Streptomyces coelicolor SCO4545 – Transposase (putative) YhgA-like domain-containing protein

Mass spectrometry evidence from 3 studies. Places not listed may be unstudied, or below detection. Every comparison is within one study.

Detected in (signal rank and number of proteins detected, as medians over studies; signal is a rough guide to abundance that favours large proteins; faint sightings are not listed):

- cultured cells — rank 850 of 2000 (3 studies, 530 to 1300)

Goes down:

- strain 2H1I vs wild type — Streptomyces coelicolor colonies grown on SFM agar — 4.6x (n=3)
- strain 9H1A vs wild type — Streptomyces coelicolor colonies grown on SFM agar — 4.8x (n=3)